VIT_17s0000g02140 (Ketose-bisphosphate aldolase class-II family protein), Vitis vinifera [F6GSN7]

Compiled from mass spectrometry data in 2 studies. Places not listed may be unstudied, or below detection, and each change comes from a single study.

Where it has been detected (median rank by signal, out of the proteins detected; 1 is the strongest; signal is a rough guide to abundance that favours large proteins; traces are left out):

- berry skin (Vitis vinifera with Vitis labrusca)	#390 of 820 (1 study)
- leaf	#900 of 2900 (1 study)
- leaf (Vitis vinifera with Grapevine red blotch virus)	#1600 of 3000 (1 study)